Title: Ephexin-1 (NGEF) in Homo sapiens

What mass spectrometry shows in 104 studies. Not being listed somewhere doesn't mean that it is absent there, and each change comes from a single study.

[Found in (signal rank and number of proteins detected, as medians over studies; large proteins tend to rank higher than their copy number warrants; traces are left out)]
* premotor cortex; no. 710 of 3700 (1 study)
* prefrontal cortex; no. 1100 of 8500 (1 study)
* temporal cortex; no. 1300 of 4800 (2 studies, 1200 to 1400)
* diffuse intrinsic pontine glioma cells; no. 1300 of 4100 (1 study)
* articular chondrocytes; no. 1800 of 7200 (1 study)
* perirhinal cortex; no. 1600 of 4900 (1 study)
* entorhinal cortex; no. 1600 of 4800 (1 study)
* hippocampus; no. 1700 of 5300 (1 study)
* CA1 region of hippocampus; no. 1700 of 5300 (1 study)
* cerebral cortex; no. 1700 of 4600 (4 studies, 1200 to 2900)
* SW620 cells; no. 2300 of 7900 (1 study)
* AsPC-1 cells; no. 1900 of 5300 (2 studies, 1700 to 2000)
* dentate gyrus; no. 1900 of 4900 (1 study)
* white matter; no. 2500 of 6900 (1 study)
* cartilage chondrocytes; no. 1700 of 3100 (1 study)
* liver spheroids; no. 2500 of 5900 (1 study)
* SK-OV-3 cells; no. 2300 of 4800 (1 study)
* PC-3 cells; no. 2800 of 6900 (7 studies, 2300 to 3900)
* Hep3B2.1-7 cells; no. 2800 of 6600 (1 study)
* middle temporal gyrus; no. 2000 of 3200 (1 study)
* intestinal epithelial cell monolayers; no. 2700 of 5500 (1 study)
* glioblastoma cells; no. 3400 of 8700 (2 studies, 3000 to 3900)
* jejunal enterocytes; no. 2900 of 6200 (1 study)
* sensorimotor cortex; no. 2100 of 3200 (1 study)
* cortical organoids; no. 2600 of 4900 (3 studies, 1700 to 3000)
* frontal cortex; no. 2500 of 4100 (3 studies, 1700 to 4200)
* SW1990 cells; no. 3300 of 7000 (1 study)
* VL-17A cells; no. 3300 of 6100 (1 study)
* jejunal mucosa; no. 3500 of 6400 (1 study)
* brain; no. 3300 of 5700 (2 studies, 3200 to 3500)
* colorectal cancer organoids; no. 3500 of 6200 (1 study)
* iPSC-derived cardiomyocytes; no. 4600 of 11000 (1 study)
* hippocampal graft (Homo sapiens with Mus musculus); no. 3900 of 7600 (1 study)
* HPAC cells; no. 3500 of 6100 (1 study)
* MIA PaCa-2 cells; no. 3600 of 6500 (2 studies, 2800 to 4500)
* skin; no. 3300 of 5400 (1 study)
* cerebral organoids; no. 4000 of 7800 (1 study)
* Huh7 cells; no. 4000 of 7100 (2 studies, 3800 to 4100)
* HepG2 cells; no. 4300 of 7800 (11 studies, middle half 4000 to 4400)
* colon organoids; no. 4200 of 7400 (1 study)
* intestinal organoid monolayers (Homo sapiens with microbial community); no. 3900 of 6300 (1 study)
* enteroids; no. 4000 of 6300 (1 study)
* pancreas; no. 4000 of 6400 (1 study)
* Huh7 cells (Homo sapiens with MERS coronavirus); no. 4200 of 6900 (1 study)
* DKFZ-BT40 cells; no. 3800 of 5600 (1 study)
* metastatic pancreatic ductal adenocarcinoma tumor; no. 4300 of 7000 (1 study)
* liver; no. 4300 of 7000 (3 studies, 3000 to 4700)
* HEK293 cells; no. 4600 of 7600 (2 studies, 4100 to 5100)
* colon goblet cells; no. 4300 of 6800 (1 study)
* LS180 cells; no. 5500 of 11000 (1 study)
* PANC-1 cells; no. 4300 of 6600 (3 studies, 1800 to 4400)
* SKOV3-IP1 cells; no. 4300 of 6300 (1 study)
* GP2d cells; no. 4300 of 6200 (1 study)
* transplanted colon organoids; no. 4500 of 6700 (1 study)
* HAP1 cells; no. 4400 of 6400 (1 study)
* A549 cells; no. 4800 of 7500 (4 studies, 3900 to 5000)
* HT-29 cells; no. 5400 of 9400 (2 studies, 5200 to 5600)
* A549 cells (Homo sapiens with Influenza A virus); no. 5200 of 8600 (1 study)
* jejunal enteroids; no. 4600 of 6700 (1 study)
* SNU-C5 cells; no. 5400 of 8000 (1 study)
* SNU-C5 cells (Homo sapiens with Escherichia coli); no. 5900 of 9100 (1 study)
* iPSC-derived neural cells; no. 5700 of 8300 (1 study)
* iPSC-derived dopaminergic neurons; no. 6000 of 8800 (1 study)
* PSN1 cells; no. 6200 of 8900 (1 study)
* 1321N1 cells; no. 7000 of 11000 (1 study)
* colorectal tumor; no. 6900 of 10000 (1 study)
* Merkel cell carcinoma xenograft tumor (Homo sapiens with Mus musculus); no. 7400 of 11000 (1 study)

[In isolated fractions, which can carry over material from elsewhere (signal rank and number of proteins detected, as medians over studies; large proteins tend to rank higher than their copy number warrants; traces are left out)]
* cerebral cortex, insoluble fraction; no. 300 of 1200 (1 study)
* angular gyrus, sarkosyl-insoluble fraction; no. 940 of 7500 (1 study)
* cerebral cortex, synaptoneurosomes; no. 1600 of 5400 (1 study)

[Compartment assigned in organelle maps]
* cytosol; HEK293 cells

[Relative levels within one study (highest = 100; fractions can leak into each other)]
* BT-549 cells 100, HCC70 cells 65, HCC1937 cells 60, MCF7 cells 48, down to HCC1954 cells 28
* MDA-MB-157 cells 100, SUM149PT cells 45, HCC1143 cells 32, HCC38 cells 30, down to CAL-51 cells 15
* BT-549 cells 100, HCC1937 cells 52, MDA-MB-468 cells 35, HCC2157 cells 24, down to SUM185PE cells 19
* Hep3B cells 100, HepG2 cells 51, HuH-1 cells 17, PLC/PRF/5 cells 9
* AsPC-1 cells 100, PANC-1 cells 99, MIA PaCa-2 cells 51, SW1990 cells 41, down to HPAC cells 33
* Hep3B cells 100, HepG2 cells 52, HuH-1 cells 17, PLC/PRF/5 cells 9

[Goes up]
* differentiated cells vs stem cells, in differentiated epithelial cells of human colon organoids grown in vitro vs stem cells of human colon organoids grown in vitro: 1.8× (n=3)
* cortical organoids (IDMA medium) vs undifferentiated iPSCs, in 10-week cortical organoids differentiated from human induced pluripotent stem cells vs human induced pluripotent stem cells (UCLiOO017-A-1 line): quantified only in IDMA organoid (n=3)
* cortical organoids (BrainPhys medium) vs undifferentiated iPSCs, in 10-week cortical organoids differentiated from human induced pluripotent stem cells vs human induced pluripotent stem cells (UCLiOO017-A-1 line): quantified only in BrainPhys organoid (n=3)
* embryoid body differentiation vs undifferentiated stem cells, in embryoid bodies differentiated from human H9 embryonic stem cells vs human H9 embryonic stem cells: 2.1× (n=3)
* YRDC knockdown vs control knockdown, both in high threonine medium, in human GSC456 glioblastoma stem cells: 1.9× (n=4)
* doxycycline-induced SPG7 E409Q vs uninduced (DMSO), in human HEK cells with inducible His-tagged SPG7: 1.6× (n=5)
* miR-34a vs negative control siRNA, in human HEK293T cells: 1.5× (n=5)
* abasic-modified miR-34a vs negative control siRNA, in human HEK293T cells: 1.4× (n=5)
* apical-out suspension culture vs Matrigel culture, both in differentiation medium for 6 days, in human jejunal enteroids derived from adult stem cells: 1.8× (n=4)
* hepatocellular carcinoma tumor vs adjacent non-tumor tissue, in liver tissue from patients with hepatocellular carcinoma: 1.9× (n=124)
* hypoxia vs normoxia, both at pH 6.4, in human SW1222 colorectal cancer cells: 2× (n=3)
* acidic pH 6.4 vs pH 7.4, both in hypoxia, in human SW1222 colorectal cancer cells: 2.2× (n=3)
* day 60 vs day 40, in intact dorsal forebrain-enriched telencephalic organoids grown from human H9 embryonic stem cells: 1.7× (n=3)
* day 90 vs day 60, in intact dorsal forebrain-enriched telencephalic organoids grown from human H9 embryonic stem cells: 2.2× (n=3)

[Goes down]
* IFN-beta deltaS13 10x vs mock, in human A549 lung epithelial cells carrying an ISG15-promoter Renilla reporter (AIR cells): 1.8× (n=3)
* WEHI-092 (10 µM, 24 h) vs DMSO, in human MiaPaCa-2 pancreatic cancer cells: 1.5× (n=5)
* IFN-γ (48 h) vs no IFN-γ, both with negative control siRNA, in human NCI-H1944 lung adenocarcinoma cells: 1.4× (n=3)
* RMC-7977 (168 h) vs DMSO, in human PANC-1 pancreatic cancer cells: 3.3× (n=3)
* long-term zinc treatment vs untreated, in human PC-3 prostate cancer cells: 5.1× (n=3)
* day 3 vs day 0 of neuronal induction, 3D culture, in human ReNcell neural stem cells differentiated into neurons: 1.5× (n=2)
* day 8 vs day 0 of neuronal induction, 3D culture, in human ReNcell neural stem cells differentiated into neurons: 1.4× (n=2)
* day 18 vs day 0 of neuronal induction, 3D culture, in human ReNcell neural stem cells differentiated into neurons: 1.4× (n=2)
* semantic dementia vs non-demented controls, in laser-microdissected grey matter of temporal cortex from human post-mortem brain: 1.9× (n=22)
* early-onset Alzheimer's disease vs age-matched cognitively unimpaired younger controls, in post-mortem middle temporal lobe grey matter from human donors: 1.6× (n=11)
* TBXT-inhibiting DARPin D4 vs control DARPin E3_5, both with non-targeting sgRNA, in human UM-Chor1 chordoma cells expressing Cas9: 2.2× (n=3)
* TBXT-inhibiting DARPin D4 vs control DARPin E3_5, both with IGFBP3 knockout, in human UM-Chor1 chordoma cells expressing Cas9: 2.1× (n=3)

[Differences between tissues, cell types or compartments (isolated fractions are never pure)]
* HepG2 cells vs PH5CH hepatocytes, in Homo sapiens: quantified only in HepG2 (n=3)

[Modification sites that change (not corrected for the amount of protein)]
* S16 phosphorylation (Q8N5V2): 10% serum (10 min) vs untreated, in human HepG2 cells: 38× higher (n=4)
* S606 phosphorylation (Q8N5V2): 10% serum (10 min) vs untreated, in human HepG2 cells: 2.2× higher (n=4)